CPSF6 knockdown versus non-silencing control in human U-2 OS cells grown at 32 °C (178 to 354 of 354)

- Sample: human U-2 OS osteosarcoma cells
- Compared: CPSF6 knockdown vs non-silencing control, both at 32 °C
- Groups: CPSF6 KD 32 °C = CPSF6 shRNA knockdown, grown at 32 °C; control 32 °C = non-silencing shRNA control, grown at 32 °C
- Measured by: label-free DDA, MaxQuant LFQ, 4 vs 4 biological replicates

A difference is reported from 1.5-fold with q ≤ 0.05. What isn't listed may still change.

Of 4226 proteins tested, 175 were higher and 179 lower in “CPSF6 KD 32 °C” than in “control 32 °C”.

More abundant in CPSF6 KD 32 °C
gene_name	protein_name	factor	same_direction_in
FANCI	Fanconi anemia group I protein	1.8×	4/4
DDX39A	ATP-dependent RNA helicase DDX39A	1.8×	4/4
SARS1	Serine--tRNA ligase, cytoplasmic	1.8×	4/4
TMEM245	Transmembrane protein 245	1.8×	4/4
ZWINT	Outer kinetochore KNL1 complex subunit ZWINT	1.8×	4/4
GLS	Glutaminase kidney isoform, mitochondrial	1.8×	4/4
BLTP3A	Bridge-like lipid transfer protein family member 3A	1.8×	4/4
TFRC	Transferrin receptor protein 1	1.7×	4/4
STAT3	Signal transducer and activator of transcription 3	1.7×	4/4
PCLAF	PCNA-associated factor	1.7×	4/4
CEP43	Centrosomal protein 43	1.7×	4/4
KYNU	Kynureninase	1.7×	4/4
FADS1	Acyl-CoA (8-3)-desaturase	1.7×	4/4
ASNS	Asparagine synthetase [glutamine-hydrolyzing]	1.7×	4/4
UFM1	Ubiquitin-fold modifier 1	1.7×	4/4
KIF4A	Chromosome-associated kinesin KIF4A	1.7×	4/4
DYNC1LI2	Cytoplasmic dynein 1 light intermediate chain 2	1.7×	4/4
BRI3BP	BRI3-binding protein	1.7×	4/4
PURB	Transcriptional regulator protein Pur-beta	1.7×	4/4
HK2	Hexokinase-2	1.7×	4/4
NDC80	Kinetochore protein NDC80 homolog	1.7×	4/4
SLC38A2	Sodium-coupled neutral amino acid symporter 2	1.7×	4/4
LNPEP	Leucyl-cystinyl aminopeptidase	1.7×	4/4
ECM1	Extracellular matrix protein 1	1.7×	4/4
CADM1	Cell adhesion molecule 1	1.7×	4/4
ITGA2	Integrin alpha-2	1.7×	4/4
POLRMT	DNA-directed RNA polymerase, mitochondrial	1.7×	4/4
C11orf54	Ester hydrolase C11orf54	1.7×	4/4
SFXN1	Sideroflexin-1	1.7×	4/4
SIL1	Nucleotide exchange factor SIL1	1.7×	4/4
SLC7A1	High affinity cationic amino acid transporter 1	1.7×	4/4
TMX2	Thioredoxin-related transmembrane protein 2	1.7×	4/4
BCKDK	Branched-chain alpha-ketoacid dehydrogenase kinase	1.6×	4/4
OXCT1	Succinyl-CoA:3-ketoacid coenzyme A transferase 1, mitochondrial	1.6×	4/4
GRPEL1	GrpE protein homolog 1, mitochondrial	1.6×	4/4
GEMIN6	Gem-associated protein 6	1.6×	4/4
STK39	STE20/SPS1-related proline-alanine-rich protein kinase	1.6×	4/4
NT5C2	Cytosolic purine 5'-nucleotidase	1.6×	4/4
NUF2	Kinetochore protein Nuf2	1.6×	4/4
RRM1	Ribonucleoside-diphosphate reductase large subunit	1.6×	4/4
CLU	Clusterin	1.6×	4/4
SNX8	Sorting nexin-8	1.6×	4/4
ME2	NAD-dependent malic enzyme, mitochondrial	1.6×	4/4
SYPL1	Synaptophysin-like protein 1	1.6×	4/4
AGTRAP	Type-1 angiotensin II receptor-associated protein	1.6×	4/4
FANCD2	Fanconi anemia group D2 protein	1.6×	4/4
PDCD4	Programmed cell death protein 4	1.6×	4/4
ATAD1	Outer mitochondrial transmembrane helix translocase	1.6×	4/4
RAB27A	Ras-related protein Rab-27A	1.6×	4/4
ALDH5A1	Succinate-semialdehyde dehydrogenase, mitochondrial	1.6×	4/4
ACSL4	Long-chain-fatty-acid--CoA ligase 4	1.6×	4/4
GMPS	GMP synthase [glutamine-hydrolyzing]	1.6×	4/4
CCDC47	PAT complex subunit CCDC47	1.6×	4/4
IFRD2	Interferon-related developmental regulator 2	1.6×	4/4
DNAJC17	DnaJ homolog subfamily C member 17	1.6×	4/4
PTGFRN	Prostaglandin F2 receptor negative regulator	1.6×	4/4
STAT5B/STAT5A	Signal transducer and activator of transcription 5B	1.6×	4/4
SMCHD1	Structural maintenance of chromosomes flexible hinge domain-containing protein 1	1.6×	4/4
ARHGEF2	Rho guanine nucleotide exchange factor 2	1.6×	4/4
PARP4	Protein mono-ADP-ribosyltransferase PARP4	1.6×	4/4
HUS1	Checkpoint protein HUS1	1.6×	2/2
TBL2	Transducin beta-like protein 2	1.6×	4/4
CBX5	Chromobox protein homolog 5	1.6×	4/4
GPAT3	Glycerol-3-phosphate acyltransferase 3	1.6×	4/4
ARF4	ADP-ribosylation factor 4	1.6×	4/4
AIFM2	Ferroptosis suppressor protein 1	1.6×	4/4
HLTF	Helicase-like transcription factor	1.6×	4/4
HNRNPA3	Heterogeneous nuclear ribonucleoprotein A3	1.6×	4/4
SEPTIN3	Neuronal-specific septin-3	1.6×	4/4
URB1	Nucleolar pre-ribosomal-associated protein 1	1.6×	4/4
MAFF	Transcription factor MafF	1.6×	4/4
SEC11C	Signal peptidase complex catalytic subunit SEC11C	1.6×	4/4
TMEM214	Transmembrane protein 214	1.6×	4/4
TCP11L1	T-complex protein 11-like protein 1	1.5×	4/4
TNPO1	Transportin-1	1.5×	4/4
MTMR12	Myotubularin-related protein 12	1.5×	4/4
LYRM7	Complex III assembly factor LYRM7	1.5×	4/4
LMAN1	Protein ERGIC-53	1.5×	4/4
ERCC6L	DNA excision repair protein ERCC-6-like	1.5×	4/4
UBE2C	Ubiquitin-conjugating enzyme E2 C	1.5×	4/4
PRRC1	Protein PRRC1	1.5×	4/4
SEC24A	Protein transport protein Sec24A	1.5×	4/4
SMNDC1	Survival of motor neuron-related-splicing factor 30	1.5×	4/4
MKI67	Proliferation marker protein Ki-67	1.5×	4/4
SUGP2	SURP and G-patch domain-containing protein 2	1.5×	4/4
HACD3	Very-long-chain (3R)-3-hydroxyacyl-CoA dehydratase 3	1.5×	4/4
TMEM205	Transmembrane protein 205	1.5×	4/4
CT45A3/CT45A2/CT45A9/…	Cancer/testis antigen family 45 member A3	1.5×	4/4
PXK	PX domain-containing protein kinase-like protein	1.5×	4/4
ERO1A	ERO1-like protein alpha	1.5×	4/4
NCAPH2	Condensin-2 complex subunit H2	1.5×	4/4
GARS1	Glycine--tRNA ligase	1.5×	4/4
FXR1	RNA-binding protein FXR1	1.5×	4/4
MAP1B	Microtubule-associated protein 1B	1.5×	4/4
CBX3	Chromobox protein homolog 3	1.5×	4/4
CHMP3	Charged multivesicular body protein 3	1.5×	4/4
LZIC	Protein LZIC	1.5×	4/4

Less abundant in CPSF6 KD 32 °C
gene_name	protein_name	factor	same_direction_in
OTUD6B	Deubiquitinase OTUD6B	1.7×	3/3
GLG1	Golgi apparatus protein 1	1.7×	4/4
CTSL	Procathepsin L	1.7×	4/4
LRP1	Prolow-density lipoprotein receptor-related protein 1	1.7×	4/4
NT5C	5'(3')-deoxyribonucleotidase, cytosolic type	1.7×	4/4
MELTF	Melanotransferrin	1.7×	4/4
MAGEA10	Melanoma-associated antigen 10	1.7×	4/4
KRT18	Keratin, type I cytoskeletal 18	1.7×	4/4
ISG20	Interferon-stimulated gene 20 kDa protein	1.7×	4/4
CEMIP2	Cell surface hyaluronidase CEMIP2	1.7×	4/4
GSDME	Gasdermin-E	1.7×	4/4
HEXIM1	Protein HEXIM1	1.7×	4/4
RAB23	Ras-related protein Rab-23	1.7×	4/4
DNAJC13	DnaJ homolog subfamily C member 13	1.7×	4/4
PFKFB2	6-phosphofructo-2-kinase/fructose-2,6-bisphosphatase 2	1.7×	4/4
DDAH2	Putative hydrolase DDAH2	1.7×	4/4
FKBP7	Peptidyl-prolyl cis-trans isomerase FKBP7	1.7×	4/4
EDIL3	EGF-like repeat and discoidin I-like domain-containing protein 3	1.7×	4/4
RASA4/RASA4B	Ras GTPase-activating protein 4	1.7×	4/4
TRNT1	CCA tRNA nucleotidyltransferase 1, mitochondrial	1.6×	4/4
LRRC40	Leucine-rich repeat-containing protein 40	1.6×	4/4
CTSC	Dipeptidyl peptidase 1	1.6×	4/4
ECHDC1	Ethylmalonyl-CoA decarboxylase	1.6×	4/4
LAMB2	Laminin subunit beta-2	1.6×	3/3
HDHD5	Haloacid dehalogenase-like hydrolase domain-containing 5	1.6×	4/4
CZIB	CXXC motif containing zinc binding protein	1.6×	4/4
RPL26L1	Ribosomal protein uL24-like	1.6×	4/4
MYOF	Myoferlin	1.6×	4/4
ARPC5L	Actin-related protein 2/3 complex subunit 5-like protein	1.6×	2/2
CRYZL1	Quinone oxidoreductase-like protein 1	1.6×	4/4
TMEM263	Transmembrane protein 263	1.6×	4/4
SYNE2	Nesprin-2	1.6×	4/4
NUCB1	Nucleobindin-1	1.6×	4/4
PLBD2	Putative phospholipase B-like 2	1.6×	4/4
H1-1	Histone H1.1	1.6×	4/4
TTYH3	Protein tweety homolog 3	1.6×	3/3
SNX17	Sorting nexin-17	1.6×	3/3
UBFD1	Ubiquitin domain-containing protein UBFD1	1.6×	3/3
IDH3G	Isocitrate dehydrogenase [NAD] subunit gamma, mitochondrial	1.6×	4/4
HEXA	Beta-hexosaminidase subunit alpha	1.6×	4/4
LIPA	Lysosomal acid lipase/cholesteryl ester hydrolase	1.6×	4/4
ZC3HAV1L	Zinc finger CCCH-type antiviral protein 1-like	1.6×	2/2
DST	Dystonin	1.6×	4/4
CD109	CD109 antigen	1.6×	4/4
CKMT1A	Creatine kinase U-type, mitochondrial	1.6×	4/4
CASP7	Caspase-7	1.6×	4/4
DYNLT1	Dynein light chain Tctex-type 1	1.6×	4/4
RAB10	Ras-related protein Rab-10	1.6×	4/4
YWHAG	14-3-3 protein gamma	1.6×	4/4
ASAH1	Acid ceramidase	1.6×	4/4
IDH3A	Isocitrate dehydrogenase [NAD] subunit alpha, mitochondrial	1.6×	4/4
PPCS	Phosphopantothenate--cysteine ligase	1.6×	4/4
CADM4	Cell adhesion molecule 4	1.6×	3/3
CTSD	Cathepsin D	1.6×	4/4
SRP19	Signal recognition particle 19 kDa protein	1.6×	4/4
ADPRS	ADP-ribosylhydrolase ARH3	1.6×	4/4
RBM34	RNA-binding protein 34	1.6×	4/4
RBP1	Retinol-binding protein 1	1.6×	4/4
GSTT1	Glutathione S-transferase theta-1	1.6×	4/4
CORO1B	Coronin-1B	1.6×	4/4
RFC3	Replication factor C subunit 3	1.5×	4/4
PEPD	Xaa-Pro dipeptidase	1.5×	4/4
PSMB10	Proteasome subunit beta type-10	1.5×	4/4
RNASET2	Ribonuclease T2	1.5×	4/4
CRYZ	Quinone oxidoreductase	1.5×	4/4
APEH	Acylamino-acid-releasing enzyme	1.5×	4/4
TGIF2LX/TGIF2LY	Homeobox protein TGIF2LX	1.5×	4/4
TAX1BP3	Tax1-binding protein 3	1.5×	4/4
C4B/C4A	Complement C4-B	1.5×	4/4
CTSA	Lysosomal protective protein	1.5×	4/4
STX16	Syntaxin-16	1.5×	3/3
TST	Thiosulfate sulfurtransferase	1.5×	4/4
LACTB	Serine beta-lactamase-like protein LACTB, mitochondrial	1.5×	4/4
L1CAM	Neural cell adhesion molecule L1	1.5×	4/4
TBC1D13	TBC1 domain family member 13	1.5×	3/3
ECHS1	Enoyl-CoA hydratase, mitochondrial	1.5×	4/4
SEPTIN2	Septin-2	1.5×	4/4
PML	Protein PML	1.5×	3/3
NUMA1	Nuclear mitotic apparatus protein 1	1.5×	4/4
JUP	Junction plakoglobin	1.5×	4/4